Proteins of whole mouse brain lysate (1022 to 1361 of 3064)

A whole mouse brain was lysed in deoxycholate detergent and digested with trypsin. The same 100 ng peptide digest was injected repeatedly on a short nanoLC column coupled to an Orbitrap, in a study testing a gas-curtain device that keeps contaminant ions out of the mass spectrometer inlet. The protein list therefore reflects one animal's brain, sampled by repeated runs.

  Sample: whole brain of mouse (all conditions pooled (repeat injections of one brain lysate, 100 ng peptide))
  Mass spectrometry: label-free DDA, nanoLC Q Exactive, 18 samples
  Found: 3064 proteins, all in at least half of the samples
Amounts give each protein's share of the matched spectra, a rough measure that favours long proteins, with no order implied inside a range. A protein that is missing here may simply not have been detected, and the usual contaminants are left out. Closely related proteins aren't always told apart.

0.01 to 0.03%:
Aco1; Acot11; Acsf2; Adam23; Adap1; Adcy5; Adgrl3; Adsl; Adss2; Agap3; Ahcy; Aimp1; Ajm1; Akr7a2.
Aldh3a2; Aldh4a1; Alg2; Anks1b; Ap1m1; Ap3m2; Arhgap26; Arhgap32; Arhgef7; Arpc5l; Asah1; Ass1; Astn1; Atad3a.
Atp5mf; Atp5mg; Atp6ap1; Bag6; Bcap31; Bcat1; Blvra; Bri3bp; Brk1; Brsk1; Brsk2; Btbd8; C1qbp; Cadps2.
Camk2d; Camkk2; Caprin1; Cat; Ccar2; Cd200; Cd47; Cd82; Cdc42bpb; Cds2; Celf2; Cep170; Cfl2; Chordc1.
Clasp1; Clu; Cnn3; Cnrip1; Copa; Cops6; Coro1b; Crip2; Crkl; Cryz; Csnk2b; Cspg5; Cyb5a; Cyb5r1.
Cyfip1; Dagla; Dclk2; Dcps; Dctn4; Ddx17; Ddx6; Dgkb; Dhrs1; Dip2b; Diras2; Dusp3; Dync1li2; Dynll1.
Dynlrb1; Eef1d; Efr3b; Ehd1; Eif2s1; Eif3a; Eif3b; Eif3j1; Eif4g1; Eif4g2; Eif4h; Eif5; Elob; Endod1.
Enpp6; Ensa; Epdr1; Epha4; Epn2; Erp44; Exog; Fahd2a; Fam162a; Fam98b; Fbxl16; Fdps; Fech; Fgg.
Fkbp8; Gabarapl2; Gabbr2; Gad1; Gart; Get3; Gmfb; Gnai1; Gnb5; Gng3; Gnl1; Gps1; Gpx1; Grin1.
Grin2b; Gripap1; H1-4; H2bu2; Hadh; Hapln4; Hepacam; Hexb; Hgs; Hint1; Hnrnpab; Hnrnpr; Hras; Hsd17b10.
Hsd17b4; Htt; Hycc2; Inpp1; Inpp5a; Iqsec2; Itgb1; Itpa; Kars1; Kbtbd11; Kctd12; Kctd16; Kpna3; Ktn1.
Lars1; Lgals1; Lgalsl; Lrrc47; Lrrc57; Lrrc7; Lxn; Map1lc3a; Mapk3; Mapk8ip3; Mark2; Mccc2; Mobp; Mpc2.
Mpi; Mpp3; Msn; Mtdh; Nae1; Nap1l1; Nap1l4; Ncs1; Ndrg4; Ndufa2; Ndufa4; Ndufb5; Ndufb8; Ndufs4.
Nedd8; Nf1; Nit1; Nlgn2; Nmt1; Nol3; Nop56; Nptxr; Nrxn3; Ntrk2; Nudt3; Olfm1; Omg; Osbp.
Pafah1b2; Paics; Pcdh1; Pcp4; Pcyt2; Pde1a; Pex5l; Pgd; Phactr1; Pin1; Pitpnm1; Pitpnm2; Pkp4; Plaa.
Plppr4; Ppif; Ppp1r12a; Prkar1a; Prkar1b; Prkcsh; Prnp; Prpf8; Prune1; Prxl2a; Prxl2b; Psma3; Psma6; Psmb6.
Psmd13; Psmd6; Psmd7; Psmd9; Pspc1; Ptges3; Ptma; Ptms; Ptprs; Purb; Pzp; Rab12; Rab1b; Rabgap1.
Rabggta; Rangap1; Rap1gap2; Rap2b; Rapgef4; Rars1; Rbm14; Rcn2; Rhob; Rhot1; Rmdn3; Rnmt; Rogdi; Rpl10.
Rpl15; Rpl23a; Rpl26; Rpl5; Rpl8; Rplp2; Rpn2; Rps10; Rps13; Rps16; Rps17; Rps19; Rps20; Rps6.
Rps8; S100b; Scai; Scamp1; Sccpdh; Scg2; Scn2b; Scrn3; Sdhc; Sec24c; Selenbp1; Serpina1e; Sf3b1; Sfxn1.
Sgtb; Sh3bgrl; Slc25a25; Slc44a1; Slc6a11; Slk; Snrnp200; Snrpd2; Snx1; Snx27; Snx4; Snx5; Sord; Sptbn4.
Sri; Srsf7; Stk39; Stoml2; Strn; Strn3; Stxbp5; Sult4a1; Syt7; Tecr; Timm13; Timm44; Timm9; Tjp1.
Tmpo; Tnpo2; Tollip; Tpm1; Tpm4; Trim3; Tst; Ttc7b; Twf1; Txn; Txnrd1; Uba3; Ubap2l; Ube2l3.
Ubxn6; Unc13a; Upf1; Uqcrh; Usp7; Vamp2; Vamp3; Vat1; Vbp1; Vps26b; Vps29; Wasf3; Wdr37; Wdr47.
Xpnpep1; Xpo7; Zc2hc1a; Zfr.